# Protein content of human non-tumoral salivary gland tissue from FFPE sections (1 to 396 of 3172)

Formalin-fixed, paraffin-embedded sections of non-tumoral salivary gland tissue, taken next to salivary duct carcinomas, were deparaffinized, digested with trypsin and measured by data-independent (SWATH) mass spectrometry. Salivary glands consist of secretory acini that make saliva proteins, ducts that modify and carry the saliva, and surrounding connective tissue, fat and blood vessels.

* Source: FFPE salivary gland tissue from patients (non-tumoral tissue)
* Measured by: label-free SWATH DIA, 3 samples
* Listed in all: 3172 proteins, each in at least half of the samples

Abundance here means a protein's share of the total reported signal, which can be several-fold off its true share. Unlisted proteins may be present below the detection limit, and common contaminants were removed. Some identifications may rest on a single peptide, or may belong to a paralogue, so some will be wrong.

rank	gene_name	protein_name	share (%)
1	SMR3B	Submaxillary gland androgen-regulated protein 3B	16
2	CA6	Carbonic anhydrase 6	4.6
3	COL1A1	Collagen alpha-1(I) chain	4.1
4	P04745		3.7
5	OGN	Mimecan	2.9
6	COL1A2	Collagen alpha-2(I) chain	1.9
7	COL3A1	Collagen alpha-1(III) chain	1.7
8	ALB	Albumin	1.5
9	HTN1	Histatin-1	1.4
10	GAPDH	Glyceraldehyde-3-phosphate dehydrogenase	1.2
11	PRH1	Salivary acidic proline-rich phosphoprotein 1/2	1.2
12	BPIFA2	BPI fold-containing family A member 2	1.2
13	ATP5F1B	ATP synthase F(1) complex subunit beta, mitochondrial	0.99
14	HBA1	Hemoglobin subunit alpha	0.82
15	IGHA1	Immunoglobulin heavy constant alpha 1	0.75
16	LUM	Lumican	0.75
17	PEBP1	Phosphatidylethanolamine-binding protein 1	0.67
18	H2BC4	Histone H2B type 1-C/E/F/G/I	0.61
19	PRB2	Basic salivary proline-rich protein 2	0.58
20	KRT18	Keratin, type I cytoskeletal 18	0.58
21	CST1	Cystatin-SN	0.56
22	PRR27	Proline-rich protein 27	0.56
23	EEF1A2	Elongation factor 1-alpha 2	0.55
24	STATH	Statherin	0.54
25	PPIA	Peptidyl-prolyl cis-trans isomerase A	0.53
26	TPI1	Triosephosphate isomerase	0.52
27	ATP5F1A	ATP synthase F(1) complex subunit alpha, mitochondrial	0.51
28	ACTA2	Actin, aortic smooth muscle	0.49
29	PFN1	Profilin-1	0.48
30	HBB	Hemoglobin subunit beta	0.47
31	RPL8	Large ribosomal subunit protein uL2	0.44
32	APOA1	Apolipoprotein A-I	0.43
33	RPS26	Small ribosomal subunit protein eS26	0.39
34	H2AZ2	Histone H2A.V	0.39
35	HNRNPA2B1	Heterogeneous nuclear ribonucleoproteins A2/B1	0.36
36	FGA	Fibrinogen alpha chain	0.36
37	VIM	Vimentin	0.36
38	RPS20	Small ribosomal subunit protein uS10	0.35
39	FABP4	Fatty acid-binding protein, adipocyte	0.35
40	KRT7	Keratin, type II cytoskeletal 7	0.33
41	COL6A2	Collagen alpha-2(VI) chain	0.33
42	DCN	Decorin	0.33
43	ANXA5	Annexin A5	0.32
44	TUBB4B	Tubulin beta-4B chain	0.32
45	HSPA8	Heat shock cognate 71 kDa protein	0.32
46	CFL1	Cofilin-1	0.32
47	TXNDC5	Thioredoxin domain-containing protein 5	0.29
48	RPL9	Large ribosomal subunit protein uL6	0.28
49	COL6A3	Collagen alpha-3(VI) chain	0.28
50	COL6A1	Collagen alpha-1(VI) chain	0.28
51	MDH2	Malate dehydrogenase, mitochondrial	0.27
52	CST2	Cystatin-SA	0.27
53	MIF	Macrophage migration inhibitory factor	0.27
54	PTMA	Prothymosin alpha	0.26
55	CALM3	Calmodulin-3	0.25
56	CA1	Carbonic anhydrase 1	0.25
57	RPL7	Large ribosomal subunit protein uL30	0.24
58	LPO	Lactoperoxidase	0.24
59	NUCB2	Nucleobindin-2	0.24
60	AZGP1	Zinc-alpha-2-glycoprotein	0.23
61	RPL13A	Large ribosomal subunit protein uL13	0.23
62	PDIA3	Protein disulfide-isomerase A3	0.22
63	PKM	Pyruvate kinase PKM	0.21
64	RPS4X	Small ribosomal subunit protein eS4, X isoform	0.2
65	PRDX2	Peroxiredoxin-2	0.2
66	DDOST	Dolichyl-diphosphooligosaccharide--protein glycosyltransferase 48 kDa subunit	0.19
67	RPSA	Small ribosomal subunit protein uS2	0.19
68	RACK1	Small ribosomal subunit protein RACK1	0.18
69	TUBB	Tubulin beta chain	0.18
70	ATP1A1	Sodium/potassium-transporting ATPase subunit alpha-1	0.18
71	HSPA5	Endoplasmic reticulum chaperone BiP	0.18
72	HSPB1	Heat shock protein beta-1	0.17
73	RPS25	Small ribosomal subunit protein eS25	0.17
74	TF	Serotransferrin	0.17
75	TAGLN2	Transgelin-2	0.16
76	APCS	Serum amyloid P-component	0.16
77	RPL13	Large ribosomal subunit protein eL13	0.15
78	H4C1	Histone H4	0.15
79	ALDH9A1	4-trimethylaminobutyraldehyde dehydrogenase	0.15
80	SLC25A5	ADP/ATP translocase 2	0.15
81	RPS23	Small ribosomal subunit protein uS12	0.15
82	HBD	Hemoglobin subunit delta	0.14
83	CYB5R3	NADH-cytochrome b5 reductase 3	0.14
84	CPA3	Mast cell carboxypeptidase A	0.14
85	RPL4	Large ribosomal subunit protein uL4	0.14
86	SOD3	Extracellular superoxide dismutase [Cu-Zn]	0.14
87	GLRX	Glutaredoxin-1	0.13
88	GSTP1	Glutathione S-transferase P	0.13
89	PDIA6	Protein disulfide-isomerase A6	0.13
90	RTN4	Reticulon-4	0.13
91	PRELP	Prolargin	0.13
92	ARF4	ADP-ribosylation factor 4	0.13
93	LMNA	Prelamin-A/C	0.13
94	GMDS	GDP-mannose 4,6 dehydratase	0.13
95	RPS11	Small ribosomal subunit protein uS17	0.13
96	CA2	Carbonic anhydrase 2	0.13
97	PGK1	Phosphoglycerate kinase 1	0.12
98	RPL10A	Large ribosomal subunit protein uL1	0.12
99	RPL18	Large ribosomal subunit protein eL18	0.12
100	RPS8	Small ribosomal subunit protein eS8	0.12
101	ATP5F1D	ATP synthase F(1) complex subunit delta, mitochondrial	0.12
102	RAB3D	Ras-related protein Rab-3D	0.12
103	EIF2B4	Translation initiation factor eIF2B subunit delta	0.11
104	LTF	Lactotransferrin	0.11
105	VCP	Transitional endoplasmic reticulum ATPase	0.11
106	RPL27A	Large ribosomal subunit protein uL15	0.11
107	LDHA	L-lactate dehydrogenase A chain	0.11
108	UQCRC1	Cytochrome b-c1 complex subunit 1, mitochondrial	0.11
109	RPLP1	Large ribosomal subunit protein P1	0.11
110	ANXA3	Annexin A3	0.11
111	RPS7	Small ribosomal subunit protein eS7	0.11
112	EEF1D	Elongation factor 1-delta	0.11
113	YWHAZ	14-3-3 protein zeta/delta	0.11
114	CLU	Clusterin	0.11
115	SOD1	Superoxide dismutase [Cu-Zn]	0.1
116	TUFM	Elongation factor Tu, mitochondrial	0.1
117	GSN	Gelsolin	0.1
118	ZG16B	Pancreatic adenocarcinoma up-regulated factor	0.1
119	SH3BGRL	Adapter SH3BGRL	0.1
120	IGKV2D-28	Immunoglobulin kappa variable 2D-28	0.1
121	RNH1	Ribonuclease inhibitor	0.1
122	ORM1	Alpha-1-acid glycoprotein 1	0.1
123	RPN1	Dolichyl-diphosphooligosaccharide--protein glycosyltransferase subunit 1	0.1
124	ORM2	Alpha-1-acid glycoprotein 2	0.1
125	PRDX3	Thioredoxin-dependent peroxide reductase, mitochondrial	0.099
126	MSN	Moesin	0.099
127	H2BC19P	Putative histone H2B type 2-D	0.099
128	UBA52	Ubiquitin-ribosomal protein eL40 fusion protein	0.098
129	UFM1	Ubiquitin-fold modifier 1	0.098
130	EEF1G	Elongation factor 1-gamma	0.098
131	RPS10	Small ribosomal subunit protein eS10	0.097
132	HMGB1	High mobility group protein B1	0.096
133	P4HB	Protein disulfide-isomerase	0.096
134	FGB	Fibrinogen beta chain	0.096
135	RPS19	Small ribosomal subunit protein eS19	0.095
136	CIRBP	Cold-inducible RNA-binding protein	0.095
137	MPO	Myeloperoxidase	0.095
138	RPL11	Large ribosomal subunit protein uL5	0.094
139	ATP5F1C	ATP synthase F(1) complex subunit gamma, mitochondrial	0.094
140	ARPC5	Actin-related protein 2/3 complex subunit 5	0.094
141	RPS21	Small ribosomal subunit protein eS21	0.094
142	DMBT1	Scavenger receptor cysteine-rich domain-containing protein DMBT1	0.092
143	APRT	Adenine phosphoribosyltransferase	0.092
144	PRDX5	Peroxiredoxin-5, mitochondrial	0.092
145	GPX1	Glutathione peroxidase 1	0.091
146	P0DOX5	Immunoglobulin gamma-1 heavy chain	0.089
147	C3	Complement C3	0.089
148	PURA	Transcriptional activator protein Pur-alpha	0.088
149	PRDX1	Peroxiredoxin-1	0.088
150	PRPH	Peripherin	0.088
151	PARK7	Parkinson disease protein 7	0.087
152	MYL6	Myosin light polypeptide 6	0.086
153	AKR1A1	Aldo-keto reductase family 1 member A1	0.086
154	RPL35A	Large ribosomal subunit protein eL33	0.086
155	YWHAG	14-3-3 protein gamma	0.085
156	ANXA2	Annexin A2	0.085
157	CBR1	Carbonyl reductase [NADPH] 1	0.085
158	RPS16	Small ribosomal subunit protein uS9	0.084
159	ACAT1	Acetyl-CoA acetyltransferase, mitochondrial	0.084
160	PPIB	Peptidyl-prolyl cis-trans isomerase B	0.083
161	FKBP11	Peptidyl-prolyl cis-trans isomerase FKBP11	0.083
162	LDHB	L-lactate dehydrogenase B chain	0.082
163	RPL15	Large ribosomal subunit protein eL15	0.081
164	RPS3	Small ribosomal subunit protein uS3	0.081
165	GOT1	Aspartate aminotransferase, cytoplasmic	0.081
166	DDT	D-dopachrome decarboxylase	0.081
167	PRB3	Basic salivary proline-rich protein 3	0.08
168	CTSG	Cathepsin G	0.08
169	RPL22	Large ribosomal subunit protein eL22	0.08
170	NHERF1	Na(+)/H(+) exchange regulatory cofactor NHE-RF1	0.08
171	PHGDH	D-3-phosphoglycerate dehydrogenase	0.079
172	RPS13	Small ribosomal subunit protein uS15	0.079
173	PDHA1	Pyruvate dehydrogenase E1 component subunit alpha, somatic form, mitochondrial	0.079
174	ATP5PO	ATP synthase peripheral stalk subunit OSCP, mitochondrial	0.079
175	HADHB	Trifunctional enzyme subunit beta, mitochondrial	0.079
176	FAHD2A	Oxaloacetate tautomerase FAHD2A, mitochondrial	0.079
177	HNRNPD	Heterogeneous nuclear ribonucleoprotein D0	0.078
178	DLST	Dihydrolipoyllysine-residue succinyltransferase component of 2-oxoglutarate dehydrogenase complex, mitochondrial	0.078
179	SRRM2	Serine/arginine repetitive matrix protein 2	0.076
180	RPL17	Large ribosomal subunit protein uL22	0.076
181	KLK1	Kallikrein-1	0.076
182	VDAC2	Non-selective voltage-gated ion channel VDAC2	0.076
183	ATP1B1	Sodium/potassium-transporting ATPase subunit beta-1	0.074
184	SERPINC1	Antithrombin-III	0.074
185	ALDOA	Fructose-bisphosphate aldolase A	0.073
186	CD44	CD44 antigen	0.073
187	HP	Haptoglobin	0.073
188	PLIN1	Perilipin-1	0.073
189	TKT	Transketolase	0.072
190	CS	Citrate synthase, mitochondrial	0.072
191	GLUD1	Glutamate dehydrogenase 1, mitochondrial	0.07
192	CRYAB	Alpha-crystallin B chain	0.07
193	KRT8	Keratin, type II cytoskeletal 8	0.069
194	HSPE1	10 kDa heat shock protein, mitochondrial	0.069
195	SSR1	Translocon-associated protein subunit alpha	0.068
196	SCARB2	Lysosome membrane protein 2	0.068
197	LYZ	Lysozyme C	0.067
198	ALDH2	Aldehyde dehydrogenase, mitochondrial	0.066
199	ARHGDIA	Rho GDP-dissociation inhibitor 1	0.066
200	RPL7A	Large ribosomal subunit protein eL8	0.066
201	RPS14	Small ribosomal subunit protein uS11	0.066
202	COX4I1	Cytochrome c oxidase subunit 4 isoform 1, mitochondrial	0.066
203	GSTO1	Glutathione S-transferase omega-1	0.065
204	ANXA6	Annexin A6	0.064
205	PSME1	Proteasome activator complex subunit 1	0.063
206	SERPINA1	Alpha-1-antitrypsin	0.062
207	EEF2	Elongation factor 2	0.061
208	PHPT1	14 kDa phosphohistidine phosphatase	0.061
209	PSMB1	Proteasome subunit beta type-1	0.061
210	RPS28	Small ribosomal subunit protein eS28	0.061
211	SLC4A1	Band 3 anion transport protein	0.06
212	PCBP2	Poly(rC)-binding protein 2	0.06
213	PRB4	Basic salivary proline-rich protein 4	0.06
214	ALDH1A1	Aldehyde dehydrogenase 1A1	0.06
215	MYL12A	Myosin regulatory light chain 12A	0.059
216	RPL36	Large ribosomal subunit protein eL36	0.059
217	CAPN1	Calpain-1 catalytic subunit	0.059
218	CANX	Calnexin	0.058
219	SF1	Splicing factor 1	0.058
220	FBP1	Fructose-1,6-bisphosphatase 1	0.058
221	TUBA1A	Tubulin alpha-1A chain	0.058
222	SPTAN1	Spectrin alpha chain, non-erythrocytic 1	0.058
223	AK2	Adenylate kinase 2, mitochondrial	0.058
224	GFUS	GDP-L-fucose synthase	0.057
225	TAGLN	Transgelin	0.057
226	ALDH1L1	Cytosolic 10-formyltetrahydrofolate dehydrogenase	0.057
227	RPL10	Large ribosomal subunit protein uL16	0.057
228	MYH9	Myosin-9	0.057
229	EIF5A	Eukaryotic translation initiation factor 5A-1	0.056
230	NDUFA4	Cytochrome c oxidase subunit NDUFA4	0.055
231	SND1	Staphylococcal nuclease domain-containing protein 1	0.055
232	RPLP2	Large ribosomal subunit protein P2	0.055
233	MAOB	Amine oxidase [flavin-containing] B	0.055
234	VTN	Vitronectin	0.055
235	SRSF2	Serine/arginine-rich splicing factor 2	0.054
236	CST4	Cystatin-S	0.054
237	DDAH2	Putative hydrolase DDAH2	0.054
238	S100A1	Protein S100-A1	0.054
239	ECI1	Enoyl-CoA delta isomerase 1, mitochondrial	0.054
240	NDRG2	Protein NDRG2	0.053
241	FGG	Fibrinogen gamma chain	0.053
242	VAT1	Synaptic vesicle membrane protein VAT-1 homolog	0.053
243	ADH1B	All-trans-retinol dehydrogenase [NAD(+)] ADH1B	0.053
244	TSTD1	Thiosulfate:glutathione sulfurtransferase	0.053
245	UBE2N	Ubiquitin-conjugating enzyme E2 N	0.052
246	RPL28	Large ribosomal subunit protein eL28	0.051
247	ITIH4	Inter-alpha-trypsin inhibitor heavy chain H4	0.051
248	EPHX1	Epoxide hydrolase 1	0.051
249	HNRNPM	Heterogeneous nuclear ribonucleoprotein M	0.051
250	RPS3A	Small ribosomal subunit protein eS1	0.051
251	LMAN1	Protein ERGIC-53	0.05
252	ATP5MF	ATP synthase F(0) complex subunit f, mitochondrial	0.05
253	HADHA	Trifunctional enzyme subunit alpha, mitochondrial	0.05
254	ARHGDIB	Rho GDP-dissociation inhibitor 2	0.05
255	CSTB	Cystatin-B	0.049
256	SRSF1	Serine/arginine-rich splicing factor 1	0.049
257	ACTR2	Actin-related protein 2	0.048
258	AHSG	Alpha-2-HS-glycoprotein	0.047
259	HSPD1	60 kDa heat shock protein, mitochondrial	0.047
260	PHB2	Prohibitin-2	0.047
261	AMBP	Protein AMBP	0.047
262	IDH2	Isocitrate dehydrogenase [NADP], mitochondrial	0.046
263	HDGF	Hepatoma-derived growth factor	0.046
264	RRBP1	Ribosome-binding protein 1	0.046
265	PGLS	6-phosphogluconolactonase	0.046
266	RPL23A	Large ribosomal subunit protein uL23	0.046
267	UBA1	Ubiquitin-like modifier-activating enzyme 1	0.046
268	NCL	Nucleolin	0.045
269	CTSD	Cathepsin D	0.045
270	RPS15A	Small ribosomal subunit protein uS8	0.045
271	ACTBL2	Beta-actin-like protein 2	0.045
272	SLC25A11	Mitochondrial 2-oxoglutarate/malate carrier protein	0.045
273	SNRPB	Small nuclear ribonucleoprotein-associated proteins B and B'	0.045
274	KCTD12	BTB/POZ domain-containing protein KCTD12	0.045
275	PYGB	Glycogen phosphorylase, brain form	0.045
276	CLTA	Clathrin light chain A	0.045
277	PRKAR2A	cAMP-dependent protein kinase type II-alpha regulatory subunit	0.045
278	AK1	Adenylate kinase isoenzyme 1	0.044
279	PSMA7	Proteasome subunit alpha type-7	0.044
280	CAPZB	F-actin-capping protein subunit beta	0.044
281	HSP90B1	Endoplasmin	0.044
282	PGRMC1	Membrane-associated progesterone receptor component 1	0.044
283	ITIH1	Inter-alpha-trypsin inhibitor heavy chain H1	0.043
284	SPTBN1	Spectrin beta chain, non-erythrocytic 1	0.043
285	CAPZA1	F-actin-capping protein subunit alpha-1	0.042
286	CNP	2',3'-cyclic-nucleotide 3'-phosphodiesterase	0.042
287	CKB	Creatine kinase B-type	0.041
288	PSMA1	Proteasome subunit alpha type-1	0.041
289	TTR	Transthyretin	0.041
290	SEC61A1	Protein transport protein Sec61 subunit alpha isoform 1	0.041
291	THY1	Thy-1 membrane glycoprotein	0.041
292	JCHAIN	Immunoglobulin J chain	0.04
293	PHB1	Prohibitin 1	0.04
294	COL14A1	Collagen alpha-1(XIV) chain	0.04
295	CP	Ceruloplasmin	0.04
296	SRM	Spermidine synthase	0.04
297	LAMP2	Lysosome-associated membrane glycoprotein 2	0.039
298	VDAC1	Non-selective voltage-gated ion channel VDAC1	0.039
299	ETFA	Electron transfer flavoprotein subunit alpha, mitochondrial	0.039
300	EEF1A1	Elongation factor 1-alpha 1	0.039
301	CCT8	T-complex protein 1 subunit theta	0.039
302	CTSZ	Cathepsin Z	0.039
303	HPX	Hemopexin	0.038
304	GOT2	Aspartate aminotransferase, mitochondrial	0.038
305	COPA	Coatomer subunit alpha	0.038
306	YWHAE	14-3-3 protein epsilon	0.037
307	HADH	Hydroxyacyl-coenzyme A dehydrogenase, mitochondrial	0.037
308	NARS1	Asparagine--tRNA ligase, cytoplasmic	0.037
309	NDUFA13	NADH dehydrogenase [ubiquinone] 1 alpha subcomplex subunit 13	0.037
310	PGM1	Phosphoglucomutase-1	0.036
311	RPL5	Large ribosomal subunit protein uL18	0.036
312	CORO1A	Coronin-1A	0.036
313	ETFB	Electron transfer flavoprotein subunit beta	0.036
314	DPP7	Dipeptidyl peptidase 2	0.036
315	YWHAB	14-3-3 protein beta/alpha	0.036
316	EIF4A1	Eukaryotic initiation factor 4A-I	0.036
317	HSP90AA1	Heat shock protein HSP 90-alpha	0.036
318	ACADVL	Very long-chain specific acyl-CoA dehydrogenase, mitochondrial	0.035
319	THBS1	Thrombospondin-1	0.035
320	LRRC59	Leucine-rich repeat-containing protein 59	0.035
321	CMA1	Chymase	0.035
322	HYOU1	Hypoxia up-regulated protein 1	0.035
323	KRT19	Keratin, type I cytoskeletal 19	0.035
324	SRSF3	Serine/arginine-rich splicing factor 3	0.034
325	LGALS1	Galectin-1	0.034
326	CCDC22	Coiled-coil domain-containing protein 22	0.034
327	TPD52L1	Tumor protein D53	0.034
328	PDCD4	Programmed cell death protein 4	0.034
329	GPI	Glucose-6-phosphate isomerase	0.034
330	CYB5R1	NADH-cytochrome b5 reductase 1	0.033
331	RPL27	Large ribosomal subunit protein eL27	0.033
332	ECHS1	Enoyl-CoA hydratase, mitochondrial	0.033
333	BLVRB	Flavin reductase (NADPH)	0.033
334	ADIRF	Adipogenesis regulatory factor	0.033
335	ECH1	Delta(3,5)-Delta(2,4)-dienoyl-CoA isomerase, mitochondrial	0.033
336	AOC3	Amine oxidase [copper-containing] 3	0.033
337	ARCN1	Coatomer subunit delta	0.033
338	ANXA11	Annexin A11	0.033
339	RAB10	Ras-related protein Rab-10	0.032
340	GPX3	Glutathione peroxidase 3	0.032
341	NAXE	NAD(P)H-hydrate epimerase	0.032
342	RPL12	Large ribosomal subunit protein uL11	0.032
343	DCXR	L-xylulose reductase	0.032
344	INTS11	Integrator complex subunit 11	0.032
345	P0DOX2	Immunoglobulin alpha-2 heavy chain	0.032
346	DECR1	2,4-dienoyl-CoA reductase [(3E)-enoyl-CoA-producing], mitochondrial	0.032
347	CAT	Catalase	0.032
348	CSRP1	Cysteine and glycine-rich protein 1	0.032
349	DARS1	Aspartate--tRNA ligase, cytoplasmic	0.031
350	PFKP	ATP-dependent 6-phosphofructokinase, platelet type	0.031
351	GYG1	Glycogenin-1	0.031
352	ELOB	Elongin-B	0.031
353	SNTB1	Beta-1-syntrophin	0.031
354	FLNA	Filamin-A	0.031
355	IGLC2	Immunoglobulin lambda constant 2	0.031
356	VCL	Vinculin	0.031
357	TGFBI	Transforming growth factor-beta-induced protein ig-h3	0.031
358	ANXA1	Annexin A1	0.031
359	AKR1B1	Aldo-keto reductase family 1 member B1	0.03
360	KARS1	Lysine--tRNA ligase	0.03
361	SERPIND1	Heparin cofactor 2	0.03
362	LMAN2	Vesicular integral-membrane protein VIP36	0.03
363	ALDH6A1	Methylmalonate-semialdehyde/malonate-semialdehyde dehydrogenase [acylating], mitochondrial	0.03
364	DPYSL3	Dihydropyrimidinase-related protein 3	0.03
365	SET	Protein SET	0.03
366	ARL6IP5	PRA1 family protein 3	0.03
367	CPT2	Carnitine O-palmitoyltransferase 2, mitochondrial	0.03
368	AKR7A2	Aflatoxin B1 aldehyde reductase member 2	0.03
369	ALDH7A1	Alpha-aminoadipic semialdehyde dehydrogenase	0.029
370	SOD2	Superoxide dismutase [Mn], mitochondrial	0.029
371	PSMB6	Proteasome subunit beta type-6	0.029
372	GPD1	Glycerol-3-phosphate dehydrogenase [NAD(+)], cytoplasmic	0.029
373	S100A9	Protein S100-A9	0.029
374	GSS	Glutathione synthetase	0.029
375	PRKCSH	Glucosidase 2 subunit beta	0.029
376	MANF	Mesencephalic astrocyte-derived neurotrophic factor	0.029
377	SLC25A3	Solute carrier family 25 member 3	0.029
378	LASP1	LIM and SH3 domain protein 1	0.029
379	CCT2	T-complex protein 1 subunit beta	0.029
380	DNPH1	5-hydroxymethyl-dUMP N-hydrolase	0.028
381	ABHD14B	Putative protein-lysine deacylase ABHD14B	0.028
382	PSMA6	Proteasome subunit alpha type-6	0.028
383	DHRS7	Dehydrogenase/reductase SDR family member 7	0.028
384	A2M	Alpha-2-macroglobulin	0.028
385	NAPRT	Nicotinate phosphoribosyltransferase	0.028
386	RPS24	Small ribosomal subunit protein eS24	0.028
387	FLNB	Filamin-B	0.028
388	GDI2	Rab GDP dissociation inhibitor beta	0.027
389	PSMA5	Proteasome subunit alpha type-5	0.027
390	PTBP1	Polypyrimidine tract-binding protein 1	0.027
391	C1QBP	Complement component 1 Q subcomponent-binding protein, mitochondrial	0.027
392	GANAB	Neutral alpha-glucosidase AB	0.027
393	MTHFD1	C-1-tetrahydrofolate synthase, cytoplasmic	0.027
394	SERPING1	Plasma protease C1 inhibitor	0.027
395	RPL23	Large ribosomal subunit protein uL14	0.027
396	HNRNPK	Heterogeneous nuclear ribonucleoprotein K	0.027

The most abundant proteins are typical saliva products: submaxillary gland androgen-regulated protein 3B, carbonic anhydrase 6, salivary amylase (P04745), histatin-1, statherin, proline-rich proteins and cystatin-SN. Stromal collagens, lumican, mimecan and decorin are also prominent. Albumin, hemoglobin and fibrinogen come from blood held in the tissue, and the material is non-tumoral tissue taken from cancer patients rather than from healthy donors.